DAD1 – Dolichyl-diphosphooligosaccharide--protein glycosyltransferase subunit DAD1 in Oryctolagus cuniculus

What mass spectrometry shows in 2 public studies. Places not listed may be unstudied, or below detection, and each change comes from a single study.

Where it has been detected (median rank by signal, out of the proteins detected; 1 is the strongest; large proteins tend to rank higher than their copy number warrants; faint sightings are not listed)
  liver; rank 340 of 1100 (1 study)
  liver (Oryctolagus cuniculus with Rabbit haemorrhagic disease virus); rank 600 of 1200 (1 study)
  heart left ventricle; rank 2500 of 4300 (1 study)